Homo sapiens ADAMTS4 A disintegrin and metalloproteinase with thrombospondin motifs 4

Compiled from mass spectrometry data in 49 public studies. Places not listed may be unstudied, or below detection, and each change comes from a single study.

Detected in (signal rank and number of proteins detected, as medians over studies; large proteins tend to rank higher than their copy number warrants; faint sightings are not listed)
- kidney endothelial cells	no. 740 of 8500 (1 study)
- arterial media	no. 220 of 670 (1 study)
- cardiac endothelial cells	no. 840 of 8400 (1 study)
- brain endothelial cells	no. 860 of 8500 (1 study)
- lung endothelial cells	no. 860 of 8500 (1 study)
- aortic endothelial cells	no. 1400 of 8600 (1 study)
- cerebrospinal fluid	no. 490 of 1000 (8 studies, middle half 420 to 530)
- BT40 cells	no. 1000 of 4600 (1 study)
- liver endothelial cells	no. 1600 of 8400 (1 study)
- blood outgrowth endothelial cells	no. 1700 of 8300 (1 study)
- K029A cells	no. 1600 of 6300 (1 study)
- endothelial colony forming cells	no. 2200 of 8300 (1 study)
- amniotic fluid	no. 1200 of 1800 (1 study)
- placenta barrier model	no. 2700 of 7000 (1 study)
- HUVEC	no. 3100 of 8900 (2 studies, 700 to 5400)
- midbrain organoids	no. 2700 of 6300 (1 study)
- SK-N-SH cells (Homo sapiens with Severe acute respiratory syndrome coronavirus 2)	no. 2400 of 4600 (1 study)
- dermal lymphatic endothelial cells	no. 2700 of 4600 (1 study)
- mesenchymal stem cells	no. 3300 of 6800 (1 study)
- exocrine pancreas parenchyma	no. 3100 of 5900 (1 study)
- endothelial cells	no. 2700 of 4300 (1 study)
- coronary artery endothelial cells	no. 2600 of 3900 (2 studies, 2000 to 3300)
- umbilical vein endothelial cells	no. 3500 of 6200 (2 studies, 3100 to 3800)
- DKFZ-BT40 cells	no. 3400 of 5600 (1 study)
- lung tumor	no. 3400 of 5300 (2 studies, 2200 to 4600)
- induced pluripotent stem cells	no. 6300 of 9600 (1 study)
- embryoid bodies	no. 6400 of 9500 (1 study)
- lung	no. 6600 of 9800 (2 studies, 6000 to 7200)

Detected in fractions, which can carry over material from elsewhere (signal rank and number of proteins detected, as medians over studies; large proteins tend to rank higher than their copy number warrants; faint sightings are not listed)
- NB-19 cells, culture medium	no. 150 of 750 (1 study)
- cerebrospinal fluid, bead-enriched fraction	no. 350 of 1500 (1 study)
- MIA PaCa-2 cells, cell surface	no. 360 of 1300 (1 study)
- MIA PaCa-2 cells, culture medium	no. 480 of 1900 (2 studies, 260 to 700)
- Man-13 embryonic stem cells, culture medium	no. 590 of 2300 (1 study)

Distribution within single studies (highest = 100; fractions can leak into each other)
- BT-549 cells 100, HCC1569 cells 78, HCC70 cells 24, HCC1187 cells 22, down to LCC2 cells 15

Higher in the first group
- human ASC/TERT1 adipose-derived mesenchymal stem cells carrying an empty vector; osteogenic induction for 14 days vs growth medium (day 0), mock control cells: quantified only in mock day 14 (n=3)
- human EW-22 Ewing sarcoma cells with doxycycline-inducible EWSR1-FLI1 shRNA; doxycycline-induced EWSR1-FLI1 knockdown vs untreated: 2.1x (n=3)
- human EW-3 Ewing sarcoma cells with doxycycline-inducible EWSR1-ERG shRNA; doxycycline-induced EWSR1-ERG knockdown vs untreated: 1.9x (n=3)
- subcellular fractions of human fibroblast cells; Sendai virus infection vs uninfected: 1.8x (n=3)
- human fibroblast cells; Sendai virus (6 h) vs uninfected: 1.7x (n=2)
- human fibroblast cells; Sendai virus (8 h) vs uninfected: 2.3x (n=2)
- human gingival fibroblasts cultured in vitro; HSV-1 infection 36 h vs 0 h: 3.2x (n=3)
- human gingival fibroblasts cultured in vitro; HSV-1 infection 48 h vs 0 h: 3x (n=3)
- human gingival fibroblasts cultured in vitro; HSV-1 infection 72 h vs 0 h: 4.7x (n=3)
- human HepG2 cells; PRMT6 knockout vs none, both in JMJD5 knockout cells: 1.6x (n=3)
- human HFFF-TERT fibroblasts; MG132 (from 2 h after infection) vs no MG132, in vaccinia virus infection at 12 h: 1.4x (n=3)
- human KOLF2.1J iPSCs differentiated into neurons in culture; day 7 of neuronal differentiation vs undifferentiated iPSCs: 4.1x (n=5)
- human KOLF2.1J iPSCs differentiated into neurons in culture; day 10 of neuronal differentiation vs undifferentiated iPSCs: 1.9x (n=5)
- human K029A melanoma cells; pitavastatin (24 h) vs DMSO, in BRAF-inhibitor resistant cells: 3.5x (n=3)
- human K029A melanoma cells; chronic BRAF-inhibitor resistant vs parental, both DMSO-treated: 3.7x (n=3)
- chronically BRAF-inhibitor adapted human K029A melanoma cells; pitavastatin (24 h) vs DMSO, in LacZ-expressing cells: 1.3x (n=3)
- conditioned medium of immortalized Duchenne muscular dystrophy human myotubes; TGFb1 (20 ng/ml, 5 h) vs untreated, both with control siRNA: 3x (n=3)
- human ReNcell neural stem cells differentiated into neurons; day 8 vs day 0 of neuronal induction, 2D culture: 1.6x (n=2)
- human ReNcell neural stem cells differentiated into neurons; day 18 vs day 0 of neuronal induction, 2D culture: 1.5x (n=2)
- human ReNcell neural stem cells differentiated into neurons; day 18 vs day 0 of neuronal induction, 3D culture: 2x (n=2)
- PMA-differentiated human THP-1 macrophages; MVA infection (12 h) vs mock-infected (12 h): 3.4x (n=2)
- PMA-differentiated human THP-1 macrophages; MVA infection with cytosine arabinoside (12 h) vs mock-infected (12 h): 3.3x (n=2)
- human umbilical vein endothelial cells (HUVEC) cultured under flow or static conditions; laminar vs oscillatory shear stress: 5.4x (n=4)

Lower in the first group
- albumin-depleted amniotic fluid from pregnant women; about 31-33 weeks vs about 26 weeks of gestation: 1.5x (n=7)
- cerebrospinal fluid from human patients; subarachnoid hemorrhage vs control: 1.6x (n=4)
- embryoid bodies differentiated from human H9 embryonic stem cells vs human H9 embryonic stem cells; embryoid body differentiation vs undifferentiated stem cells: 1.5x (n=3)
- embryoid bodies differentiated from human HS980 embryonic stem cells vs human HS980 embryonic stem cells; embryoid body differentiation vs undifferentiated stem cells: 1.4x (n=3)
- microdissected parenchymal regions of pancreas from pancreatic ductal adenocarcinoma patients; neoplastic parenchyma vs histologically healthy acinar parenchyma: 5.1x (n=9)
- human K029A melanoma cells; pitavastatin plus GGPP vs pitavastatin alone, in BRAF-inhibitor resistant cells: 4.3x (n=3)
- human MHH-ES-1 Ewing sarcoma cells with doxycycline-inducible EWSR1-FLI1 shRNA; doxycycline-induced EWSR1-FLI1 knockdown vs untreated: 2x (n=3)
- conditioned medium of human pancreatic stellate cells; crenolanib vs PDGFB: quantified only in PDGFB (n=3)
- human umbilical vein endothelial cells (HUVEC) cultured under flow or static conditions; oscillatory shear stress vs static: 3.5x (n=4)

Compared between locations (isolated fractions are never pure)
- Homo sapiens; blood outgrowth endothelial cells vs umbilical vein endothelial cells, both untreated: 3.1x lower (n=3)
- Homo sapiens cerebrospinal fluid; extracellular vesicles vs input CSF: quantified only in input CSF (n=2, technical repeats)